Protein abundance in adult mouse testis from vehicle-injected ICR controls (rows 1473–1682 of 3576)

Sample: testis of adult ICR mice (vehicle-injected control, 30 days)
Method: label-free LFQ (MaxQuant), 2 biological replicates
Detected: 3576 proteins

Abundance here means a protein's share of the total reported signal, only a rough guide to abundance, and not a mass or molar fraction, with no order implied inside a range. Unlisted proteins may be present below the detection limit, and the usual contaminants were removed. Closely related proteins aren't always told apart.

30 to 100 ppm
Abcf1 – ATP-binding cassette sub-family F member 1
Abhd10 – Palmitoyl-protein thioesterase ABHD10, mitochondrial
Abhd14b – Putative protein-lysine deacylase ABHD14B
Abhd4 – (Lyso)-N-acylphosphatidylethanolamine lipase
Acss1 – Acetyl-coenzyme A synthetase 2-like, mitochondrial
Adgb – Androglobin
Adss2 – Adenylosuccinate synthetase isozyme 2
Afg3l2 – Mitochondrial inner membrane m-AAA protease component AFG3L2
Agfg1 – Arf-GAP domain and FG repeat-containing protein 1
Agpat4 – 1-acyl-sn-glycerol-3-phosphate acyltransferase delta
Aimp2 – Aminoacyl tRNA synthase complex-interacting multifunctional protein 2
Ak3 – GTP:AMP phosphotransferase AK3, mitochondrial
Akr1e2 – 1,5-anhydro-D-fructose reductase
Aldoc – Fructose-bisphosphate aldolase C
Allc – Probable inactive allantoicase
Amacr – Alpha-methylacyl-CoA racemase
Anxa3 – Annexin A3
Ap2a2 – AP-2 complex subunit alpha-2
Ap3b1 – AP-3 complex subunit beta-1
Ap3d1 – AP-3 complex subunit delta-1
Apcs – Serum amyloid P-component
Apmap – Adipocyte plasma membrane-associated protein
Apoh – Beta-2-glycoprotein 1
Arih1 – E3 ubiquitin-protein ligase ARIH1
Arih2 – E3 ubiquitin-protein ligase ARIH2
Arl8b – ADP-ribosylation factor-like protein 8B
Arsa – Arylsulfatase A
Atp1b3 – Sodium/potassium-transporting ATPase subunit beta-3
Atp5if1 – ATPase inhibitor, mitochondrial
Atp5mk – ATP synthase F(0) complex subunit k, mitochondrial
Bag1 – BAG family molecular chaperone regulator 1
Bag5 – BAG family molecular chaperone regulator 5
Banf2 – Barrier-to-autointegration factor-like protein
Baz1a – Bromodomain adjacent to zinc finger domain protein 1A
Blmh – Bleomycin hydrolase
Capza1 – F-actin-capping protein subunit alpha-1
Capza3 – F-actin-capping protein subunit alpha-3
Cars1 – Cysteine--tRNA ligase, cytoplasmic
Cd109 – CD109 antigen
Cd36 – Platelet glycoprotein 4
Cdc34 – Ubiquitin-conjugating enzyme E2 R1
Cfb – Complement factor B
Chordc1 – Cysteine and histidine-rich domain-containing protein 1
Clint1 – Clathrin interactor 1
Clmn – Calmin
Cltb – Clathrin light chain B
Cmbl – Carboxymethylenebutenolidase homolog
Col1a1 – Collagen alpha-1(I) chain
Cops7a – COP9 signalosome complex subunit 7a
Cotl1 – Coactosin-like protein
Crnkl1 – Crooked neck-like protein 1
Csde1 – Cold shock domain-containing protein E1
Csnk2a1 – Casein kinase II subunit alpha
Ctnnd1 – Catenin delta-1
Ctsl – Procathepsin L
Cutc – Copper homeostasis protein cutC homolog
Cyb5b – Cytochrome b5 type B
Cyb5r1 – NADH-cytochrome b5 reductase 1
Dbt – Lipoamide acyltransferase component of branched-chain alpha-keto acid dehydrogenase complex, mitochondrial
Dmrtb1 – Doublesex- and mab-3-related transcription factor B1
Dnajb13 – DnaJ homolog subfamily B member 13
Dnajc11 – DnaJ homolog subfamily C member 11
Dnajc8 – DnaJ homolog subfamily C member 8
Dynlt2 – Dynein light chain Tctex-type protein 2
Ebp – 3-beta-hydroxysteroid-Delta(8),Delta(7)-isomerase
Ecpas – Proteasome adapter and scaffold protein ECM29
Eefsec – Selenocysteine-specific elongation factor
Eif2s3y – Eukaryotic translation initiation factor 2 subunit 3, Y-linked
Eif3k – Eukaryotic translation initiation factor 3 subunit K
Eif3m – Eukaryotic translation initiation factor 3 subunit M
Eif5b – Eukaryotic translation initiation factor 5B
Elapor1 – Endosome/lysosome-associated apoptosis and autophagy regulator 1
Fam107b – Protein FAM107B
Fech – Ferrochelatase, mitochondrial
Fkbp5 – Peptidyl-prolyl cis-trans isomerase FKBP5
Fxr2 – RNA-binding protein FXR2
Gabarapl2 – Gamma-aminobutyric acid receptor-associated protein-like 2
Gigyf2 – GRB10-interacting GYF protein 2
Glb1 – Beta-galactosidase
Gnb1 – Guanine nucleotide-binding protein G(I)/G(S)/G(T) subunit beta-1
Gsk3a – Glycogen synthase kinase-3 alpha
Gsr – Glutathione reductase, mitochondrial
Gstt2 – Glutathione S-transferase theta-2
H1-4 – Histone H1.4
H2al1a – Histone H2A-like 1
Hdhd2 – Haloacid dehalogenase-like hydrolase domain-containing protein 2
Hexb – Beta-hexosaminidase subunit beta
Hmgcs1 – Hydroxymethylglutaryl-CoA synthase, cytoplasmic
Hspb9 – Heat shock protein beta-9
Hspg2 – Basement membrane-specific heparan sulfate proteoglycan core protein
Htatip2 – Protein HTATIP2
Ift43 – Intraflagellar transport protein 43 homolog
Ift81 – Intraflagellar transport protein 81 homolog
Igsf10 – Immunoglobulin superfamily member 10
Iqcn – IQ domain-containing protein N
Klhl10 – Kelch-like protein 10
Knstrn – Small kinetochore-associated protein
Larp1 – La-related protein 1
Lipe – Hormone-sensitive lipase
Lrp1 – Prolow-density lipoprotein receptor-related protein 1
Lsm8 – U6 snRNA-associated Sm-like protein LSm8
Lypd10 – Ly6/PLAUR domain containing 10
Mageb4 – Melanoma-associated antigen B4
Mapk1 – Mitogen-activated protein kinase 1
Metap1 – Methionine aminopeptidase 1
Mpdu1 – Mannose-P-dolichol utilization defect 1 protein
Mpst – 3-mercaptopyruvate sulfurtransferase
Mtatp8 – ATP synthase F(0) complex subunit 8
Mthfd1l – Monofunctional C1-tetrahydrofolate synthase, mitochondrial
Mybbp1a – Myb-binding protein 1A
Myg1 – MYG1 exonuclease
Myo1c – Unconventional myosin-Ic
Nars1 – Asparagine--tRNA ligase, cytoplasmic
Naxd – ATP-dependent (S)-NAD(P)H-hydrate dehydratase
Ncln – BOS complex subunit NCLN
Ncoa5 – Nuclear receptor coactivator 5
Ndufa5 – NADH dehydrogenase [ubiquinone] 1 alpha subcomplex subunit 5
Ndufa6 – NADH dehydrogenase [ubiquinone] 1 alpha subcomplex subunit 6
Ndufs4 – NADH dehydrogenase [ubiquinone] iron-sulfur protein 4, mitochondrial
Ndufs8 – NADH dehydrogenase [ubiquinone] iron-sulfur protein 8, mitochondrial
Nedd4 – E3 ubiquitin-protein ligase NEDD4
Nop56 – Nucleolar protein 56
Nop58 – Nucleolar protein 58
Nt5c – 5'(3')-deoxyribonucleotidase, cytosolic type
Nt5c1b – Cytosolic 5'-nucleotidase 1B
Nucks1 – Nuclear ubiquitous casein and cyclin-dependent kinase substrate 1
Nup107 – Nuclear pore complex protein Nup107
Nutf2 – Nuclear transport factor 2
Ogn – Mimecan
Opa1 – Dynamin-like GTPase OPA1, mitochondrial
P4ha1 – Prolyl 4-hydroxylase subunit alpha-1
Paip1 – Polyadenylate-binding protein-interacting protein 1
Pcca – Propionyl-CoA carboxylase alpha chain, mitochondrial
Pccb – Propionyl-CoA carboxylase beta chain, mitochondrial
Pde1c – Dual specificity calcium/calmodulin-dependent 3',5'-cyclic nucleotide phosphodiesterase 1C
Pdk3 – [Pyruvate dehydrogenase (acetyl-transferring)] kinase isozyme 3, mitochondrial
Pex11b – Peroxisomal membrane protein 11B
Pgm2l1 – Glucose 1,6-bisphosphate synthase
Pgrmc2 – Membrane-associated progesterone receptor component 2
Pitpna – Phosphatidylinositol transfer protein alpha isoform
Pkn2 – Serine/threonine-protein kinase N2
Plbd2 – Putative phospholipase B-like 2
Pnn – Pinin
Ppil1 – Peptidyl-prolyl cis-trans isomerase-like 1
Ppme1 – Protein phosphatase methylesterase 1
Ppp6c – Serine/threonine-protein phosphatase 6 catalytic subunit
Prdx6b – Peroxiredoxin-6
Prmt7 – Protein arginine N-methyltransferase 7
Psmg1 – Proteasome assembly chaperone 1
Psmg2 – Proteasome assembly chaperone 2
Ptms – Parathymosin
Pura – Transcriptional activator protein Pur-alpha
Qki – KH domain-containing RNA-binding protein QKI
Rab31 – Ras-related protein Rab-31
Rcc2 – Protein RCC2
Rhox8 – Reproductive homeobox 8
Rnf17 – RING finger protein 17
Rpa1 – Replication protein A 70 kDa DNA-binding subunit
Rps24 – Small ribosomal subunit protein eS24
Rps29 – Small ribosomal subunit protein uS14
Rsph6a – Radial spoke head protein 6 homolog A
Sar1a – Small COPII coat GTPase SAR1A
Saysd1 – SAYSvFN domain-containing protein 1
Sec11a – Signal peptidase complex catalytic subunit SEC11A
Sec24c – SEC24 homolog C, COPII coat complex component
Slc25a13 – Electrogenic aspartate/glutamate antiporter SLC25A13, mitochondrial
Slc44a2 – Choline transporter-like protein 2
Slc7a8 – Large neutral amino acids transporter small subunit 2
Smarcc2/Smarcc1 – SWI/SNF complex subunit SMARCC2
Smu1 – WD40 repeat-containing protein SMU1
Snrnp40 – U5 small nuclear ribonucleoprotein 40 kDa protein
Spag16 – Sperm-associated antigen 16 protein
Spata33 – Spermatogenesis-associated protein 33
Srp68 – Signal recognition particle subunit SRP68
Srp72 – Signal recognition particle subunit SRP72
Srrm1 – Serine/arginine repetitive matrix protein 1
Ssh2 – Protein phosphatase Slingshot homolog 2
Ssrp1 – FACT complex subunit SSRP1
Stom – Stomatin
Stt3b – Dolichyl-diphosphooligosaccharide--protein glycosyltransferase subunit STT3B
Stx7 – Syntaxin-7
Sub1 – Activated RNA polymerase II transcriptional coactivator p15
Surf4 – Surfeit locus protein 4
Syap1 – Synapse-associated protein 1
Tagln2 – Transgelin-2
Tbc1d21 – TBC1 domain family member 21
Tbcel – Tubulin-specific chaperone cofactor E-like protein
Tcam1 – Intercellular adhesion molecule 1
Tex13b – Testis expressed 13B
Tjp1 – Tight junction protein 1
Tjp2 – Tight junction protein 2
Tmed3 – Transmembrane emp24 domain-containing protein 3
Tomm22 – Mitochondrial import receptor subunit TOM22 homolog
Tpd52l2 – Tumor protein D54
Tpr – Nucleoprotein TPR
Trnt1 – CCA tRNA nucleotidyltransferase 1, mitochondrial
Trpv1 – Transient receptor potential cation channel subfamily V member 1
Tsbp1 – BC051142 protein
U2surp – U2 snRNP-associated SURP motif-containing protein
Ube4a – Ubiquitin conjugation factor E4 A
Ubr7 – Putative E3 ubiquitin-protein ligase UBR7
Ugt1a7 – UDP-glucuronosyltransferase 1A7
Vwa5a – von Willebrand factor A domain-containing protein 5A
Wbp11 – WW domain-binding protein 11
Wdr12 – Ribosome biogenesis protein WDR12
Xpo7 – Exportin-7
Zc3h18 – Zinc finger CCCH domain-containing protein 18
Zmynd10 – Zinc finger MYND domain-containing protein 10
Znrd2 – Protein ZNRD2
Zyx – Zyxin